## Large subunit GTPase 1 homolog (LSG1) in Homo sapiens (entries 1 to 214 of 642)

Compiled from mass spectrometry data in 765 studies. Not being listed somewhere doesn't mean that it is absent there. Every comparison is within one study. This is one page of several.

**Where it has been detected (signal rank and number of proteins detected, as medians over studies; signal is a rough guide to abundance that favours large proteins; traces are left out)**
K029A cells; #610 of 6600 (1 study)
MCF7 and T47D cells; #920 of 7400 (1 study)
HCCLM3 cells; #870 of 5800 (1 study)
SK-MEL-28 cells; #1200 of 11000 (1 study)
1321N1 cells; #1200 of 11000 (1 study)
MUTZ-3 cells; #770 of 4200 (1 study)
TEX cells; #1000 of 6800 (1 study)
RC-K8 cells; #1100 of 7800 (1 study)
fibroblasts (Homo sapiens with Human betaherpesvirus 5); #1100 of 6900 (1 study)
RT-112 cells; #660 of 2600 (1 study)
A549-ACE2 cells (Homo sapiens with Severe acute respiratory syndrome coronavirus 2); #1000 of 5700 (3 studies, 360 to 1700)
HFFF2 cells (Homo sapiens with Human betaherpesvirus 5); #1100 of 6800 (1 study)
SK-MEL-2 cells; #1100 of 6600 (1 study)
HaCaT cells (Homo sapiens with Human alphaherpesvirus 1); #1100 of 5800 (1 study)
A549-ACE2 cells; #1100 of 5700 (3 studies, 490 to 1800)
A431 cells; #1300 of 8000 (2 studies, 1200 to 1300)
KM12 cells; #1100 of 5500 (2 studies, 720 to 1400)
BT-20 cells; #1300 of 8100 (1 study)
LS180 cells; #1500 of 11000 (1 study)
Calu-3 cells (Homo sapiens with Severe acute respiratory syndrome coronavirus 2); #1300 of 7400 (3 studies, 1200 to 2300)
Flp-In T-REx 293 cells; #1400 of 8300 (1 study)
giant cell tumor of bone cells; #1200 of 7000 (1 study)
urothelial cells (Homo sapiens with BK polyomavirus); #1300 of 7500 (1 study)
OE33 cells; #1100 of 5500 (1 study)
OVCAR-3 cells; #1500 of 8700 (2 studies, 1100 to 1800)
OCI-Ly1 cells; #1400 of 7900 (1 study)
cultured cancer cells; #1500 of 8300 (1 study)
BLM cells; #1400 of 7700 (1 study)
NCI-H23 cells; #1200 of 5400 (2 studies)
fibroblasts (Homo sapiens with human cytomegalovirus); #1300 of 6600 (1 study)
SW1463 cells; #1500 of 8600 (1 study)
KYSE-270 cells; #1500 of 8300 (1 study)
EBC-1 cells; #1400 of 7100 (1 study)
HL-60 cells; #1200 of 5500 (4 studies, 970 to 2300)
urothelial cells; #1500 of 7500 (1 study)
VM-Cub-1 cells; #830 of 2400 (1 study)
N/TERT-1 keratinocytes; #1400 of 6900 (1 study)
SK-MEL-147 cells; #1500 of 8000 (1 study)
NCI-H1568 cells; #1500 of 7200 (1 study)
HLE-B3 cells; #1200 of 4600 (1 study)
OV231 cells; #1500 of 7200 (1 study)
HaCaT cells; #1600 of 8400 (3 studies, 1000 to 2300)
D283 Med cells; #1800 of 9600 (1 study)
GAMG cells; #1500 of 7000 (2 studies, 1400 to 1600)
HFFF-TERT fibroblasts (Homo sapiens with Human betaherpesvirus 5); #1500 of 7000 (2 studies, 1400 to 1700)
H441 cells; #1600 of 7600 (3 studies, 1400 to 2200)
CD4+ CAR-T cells; #1300 of 5100 (1 study)
LNCaP cells; #1400 of 6100 (6 studies, 1200 to 3300)
LNCaP AI cells; #1500 of 6700 (1 study)
NCI-H1975 cells; #1600 of 7900 (1 study)
HAP1 cells; #1600 of 7100 (11 studies, middle half 1300 to 1800)
Calu-3 cells; #1600 of 7400 (2 studies, 1000 to 2300)
cancer cell lines; #1600 of 6900 (2 studies, 1500 to 1700)
SaOS-2 cells; #1400 of 5400 (2 studies, 1200 to 1600)
AC16 cells (Homo sapiens with Severe acute respiratory syndrome coronavirus 2); #1300 of 4400 (1 study)
H1299 cells; #1700 of 7500 (2 studies, 1600 to 1800)
embryoid bodies; #1600 of 7200 (1 study)
renal proximal tubular epithelial cells; #1700 of 7500 (1 study)
renal proximal tubular epithelial cells (Homo sapiens with BK polyomavirus); #1700 of 7500 (1 study)
PEO1 cells; #1500 of 6300 (1 study)
MFM223 and MDA-MB-231 cells; #1600 of 6900 (1 study)
KBM-7 cells; #1700 of 7500 (1 study)
glioblastoma stem cells; #1100 of 2900 (2 studies, 960 to 1200)
osteosarcoma cells; #1700 of 7100 (1 study)
NIH:OVCAR-3 cells; #1400 of 4900 (1 study)
U-87 MG cells; #1800 of 7900 (2 studies, 1600 to 2000)
CHP-212 cells; #880 of 1900 (1 study)
SNU-C5 cells (Homo sapiens with Escherichia coli); #2000 of 9100 (1 study)
Merkel cell carcinoma xenograft tumor (Homo sapiens with Mus musculus); #2100 of 11000 (1 study)
GSC456 glioblastoma stem cells; #1700 of 7000 (1 study)
lung microvascular endothelial cells; #1400 of 4600 (1 study)
gastric cancer cell lines; #1800 of 7500 (1 study)
AMO-1 cells; #1100 of 2600 (1 study)
AsPC-1 cells; #1700 of 6700 (1 study)
JJN-3 cells; #1900 of 8400 (1 study)
Hs 578T cells; #1600 of 5600 (2 studies, 1100 to 2100)
SNU-C5 cells; #1900 of 8000 (1 study)
induced pluripotent stem cells; #1800 of 7300 (17 studies, middle half 1500 to 2100)
KMS-34 cells; #1500 of 4700 (1 study)
bone marrow plasma cells; #1700 of 5900 (1 study)
KM12SM cells; #1800 of 6700 (1 study)
kidney tubular epithelial cells; #2100 of 9200 (1 study)
T-ALL cells; #1900 of 7500 (1 study)
embryonic stem cells; #1800 of 7100 (6 studies, 1500 to 3600)
GP2d cells; #1700 of 6200 (1 study)
Huh7 cells (Homo sapiens with Severe acute respiratory syndrome coronavirus 2); #1700 of 5900 (2 studies, 1500 to 1900)
SU.86.86 cells; #2000 of 7900 (1 study)
pancreatic cancer cells; #1800 of 7000 (2 studies, 1800 to 1900)
MEL202 R625G-DEG cells; #2000 of 7900 (1 study)
A549 cells (Homo sapiens with Simian adenovirus Y25 with Severe acute respiratory syndrome coronavirus 2); #1800 of 6400 (1 study)
A549-hACE2 cells (Homo sapiens with Severe acute respiratory syndrome coronavirus 2); #1800 of 6700 (1 study)
SW480 cells; #1800 of 6700 (8 studies, middle half 1500 to 2000)
KM12L4a cells; #1700 of 5600 (1 study)
cervical squamous cell carcinoma cells; #1800 of 6300 (1 study)
ovarian clear cell carcinoma cells; #1700 of 6100 (1 study)
1BR3-hTERT cells; #1900 of 7400 (1 study)
T24 cells; #1700 of 5700 (3 studies, 1600 to 2200)
trophectoderm-like cells; #2100 of 8600 (1 study)
HFFF2 cells; #1900 of 6700 (1 study)
DU145 cells; #1800 of 6200 (2 studies, 1700 to 1900)
WM239A cells; #1900 of 7200 (1 study)
NLF cells; #1400 of 3600 (1 study)
SCaBER cells; #1700 of 5400 (1 study)
HT-29 cells; #2000 of 7500 (5 studies, 1900 to 2600)
ES-2 cells; #1600 of 4800 (1 study)
SW620 cells; #1900 of 6700 (4 studies, 1600 to 2200)
HCT116 cells; #1700 of 5400 (32 studies, middle half 1300 to 2100)
LM2 cells; #2000 of 7400 (1 study)
BE(2)-C cells; #2000 of 7400 (1 study)
RKO cells; #1800 of 5600 (8 studies, middle half 1500 to 2100)
Ishikawa cells; #1700 of 5400 (2 studies, 1300 to 2100)
iPS cells; #1600 of 4300 (3 studies, 1500 to 2100)
MIA PaCa-2 cells; #1900 of 6100 (9 studies, middle half 1600 to 2500)
NCI-H929 cells; #2200 of 8500 (1 study)
HFFF-TERT fibroblasts (Homo sapiens with human cytomegalovirus); #1800 of 5800 (1 study)
A549-ACE2 cells (Homo sapiens with Severe acute respiratory syndrome-related coronavirus); #1800 of 5700 (1 study)
hESC-derived organoids; #2000 of 7200 (1 study)
SCC13 cells; #1600 of 4400 (1 study)
SCC-25 cells; #1400 of 3300 (1 study)
LP-1 cells; #2200 of 8100 (1 study)
proximal tubular epithelial cells; #1900 of 6400 (1 study)
KM12C cells; #2000 of 6800 (1 study)
fibroblasts (Homo sapiens with Murine respirovirus); #2100 of 7300 (1 study)
A549 cells (Homo sapiens with Severe acute respiratory syndrome coronavirus 2); #1900 of 6000 (2 studies, 1300 to 2500)
HFFF-TERT fibroblasts; #2000 of 6900 (2 studies, 1700 to 2400)
prostate cancer cells; #2300 of 8400 (2 studies, 1900 to 2700)
MD55A3 cells; #2200 of 7700 (1 study)
TIG-3 cells; #2000 of 6700 (1 study)
SW480 and SW620 cells; #1500 of 3700 (1 study)
fibroblasts; #2100 of 7300 (3 studies, 1700 to 2100)
CHME3 cells; #1500 of 3800 (1 study)
NALM-6 cells; #2300 of 8100 (1 study)
NUGC-4 cells; #1200 of 2300 (1 study)
SK-N-SH cells (Homo sapiens with Severe acute respiratory syndrome coronavirus 2); #1700 of 4600 (1 study)
HT-1080 cells; #1800 of 5000 (5 studies, 910 to 2300)
U2OS cells; #2000 of 6500 (14 studies, middle half 1700 to 2300)
granulosa cells; #1800 of 5200 (2 studies, 1300 to 2300)
skeletal muscle fibers; #1400 of 3200 (1 study)
HFFF-TERT fibroblasts (Homo sapiens with Vaccinia virus); #2100 of 6900 (2 studies, 1700 to 2500)
RPMI-8226 cells; #2000 of 6200 (2 studies, 1400 to 2600)
pluripotent stem cells; #1900 of 5600 (1 study)
293T cells (Homo sapiens with Severe acute respiratory syndrome coronavirus 2); #2200 of 7600 (1 study)
DAOY cells; #2000 of 5900 (2 studies, 1200 to 2700)
293T cells; #2200 of 7600 (1 study)
HK-2 cells (Homo sapiens with Severe acute respiratory syndrome coronavirus 2); #1700 of 4300 (1 study)
A549-hACE2 cells; #2100 of 6700 (1 study)
osteoblasts; #2200 of 7100 (1 study)
MM.1S cells; #2100 of 6400 (6 studies, 1500 to 2700)
glioblastoma cells; #2100 of 6800 (4 studies, 1800 to 3200)
mesangial cells; #2100 of 6800 (1 study)
A549 cells (Homo sapiens with Human adenovirus C serotype 5); #2000 of 5600 (1 study)
Huh7 cells (Homo sapiens with SARS coronavirus); #2100 of 6500 (1 study)
Ramos cells; #2000 of 5500 (4 studies, 1100 to 2300)
EGI-1 cells; #2000 of 5800 (1 study)
SW1710 cells; #1300 of 2500 (1 study)
T47D cells; #2000 of 5600 (5 studies, 1200 to 2800)
neural stem cells; #2400 of 8400 (2 studies, 1800 to 3000)
brain microvascular endothelial cells; #1800 of 4900 (5 studies, 1800 to 3200)
EA.hy926 cells; #2400 of 7900 (2 studies, 1700 to 3000)
U1 cells (Homo sapiens with Human immunodeficiency virus 1); #2100 of 6400 (1 study)
Caco-2 cells; #2100 of 5900 (2 studies, 1900 to 2200)
naive pluripotent stem cells; #1700 of 4300 (1 study)
PC-3 cells; #2100 of 6400 (9 studies, middle half 1700 to 2400)
SF188 cells; #1400 of 2800 (1 study)
head and neck squamous cell carcinoma tumor; #2600 of 9200 (1 study)
MelJuSo cells; #2200 of 6700 (1 study)
keratinocytes; #1800 of 4300 (3 studies, 1300 to 2300)
IMR-90 cells; #2400 of 7500 (1 study)
OV81.2 cells; #2300 of 7200 (1 study)
MOLT-4 cells; #2100 of 5600 (2 studies, 1700 to 2400)
testis; #2100 of 5700 (1 study)
T cells; #1800 of 4400 (3 studies, 1700 to 3500)
telencephalic organoids; #2100 of 5900 (1 study)
SEM cells; #2500 of 8100 (1 study)
Panc-1 cells; #2300 of 6600 (5 studies, 1100 to 3200)
lung adenocarcinoma cells; #2400 of 7100 (2 studies, 1400 to 3300)
stem cell-derived cerebral organoids; #2100 of 5600 (1 study)
LS174T cells; #1900 of 4700 (2 studies, 1800 to 2000)
HPAC cells; #2200 of 6100 (1 study)
SIG-M5 cells; #2100 of 5800 (1 study)
OPM-2 cells; #2500 of 8100 (1 study)
Huh7 cells (Homo sapiens with MERS coronavirus); #2300 of 6900 (1 study)
Hep3B2.1-7 cells; #2300 of 6600 (1 study)
SD-1 cells; #2100 of 5700 (1 study)
skin fibroblasts; #2100 of 5700 (3 studies, 1700 to 5700)
iPSC-derived astrocytes (Homo sapiens with JC polyomavirus); #2500 of 7600 (1 study)
SW1990 cells; #2400 of 7000 (1 study)
iPSC-derived macrophages; #2400 of 7200 (2 studies, 2400 to 2500)
UM-UC-3 cells; #1800 of 4100 (2 studies, 1800 to 1900)
dermal microvascular endothelial cells; #2300 of 6700 (2 studies, 2200 to 2500)
A2780 cells; #2400 of 7300 (3 studies, 2200 to 3100)
K562 cells; #2200 of 6200 (19 studies, middle half 1900 to 2900)
prostate tumor orthograft (Homo sapiens with Mus musculus); #1500 of 2700 (1 study)
NBL-S cells; #1800 of 3900 (1 study)
Huh7 cells; #2500 of 7400 (9 studies, middle half 2000 to 2700)
H4 cells; #2100 of 5100 (1 study)
activated CD4+ T cells; #1700 of 3400 (1 study)
MCF-7 cells; #2100 of 5400 (25 studies, middle half 1600 to 2300)
DLD-1 cells; #1900 of 4200 (8 studies, middle half 1900 to 2100)
Jurkat cells; #2400 of 6700 (12 studies, middle half 1800 to 2900)
NCH82 cells; #1500 of 2600 (1 study)
gingival fibroblasts (Homo sapiens with Human alphaherpesvirus 1); #2100 of 5200 (1 study)
BT-474 cells; #2200 of 5800 (4 studies, 2000 to 2600)
UT-7 cells; #2200 of 5900 (1 study)
mesenchymal stem cells; #2400 of 6900 (2 studies, 2000 to 2800)
RMG-1 cells; #1500 of 2500 (1 study)
foreskin fibroblasts; #2500 of 7200 (1 study)
hTERT RPE-1 cells; #2600 of 7800 (2 studies, 2000 to 3200)
Flp-In 293 cells; #2600 of 7700 (1 study)
melanoma; #2500 of 7400 (2 studies, 2500 to 2600)
JHOC-5 cells; #2500 of 6900 (2 studies, 2300 to 2600)
U937 cells; #2300 of 6100 (4 studies, 1300 to 3300)
A-498 cells; #2200 of 5300 (2 studies, 2100 to 2200)
OECM-1 cells; #2400 of 6700 (1 study)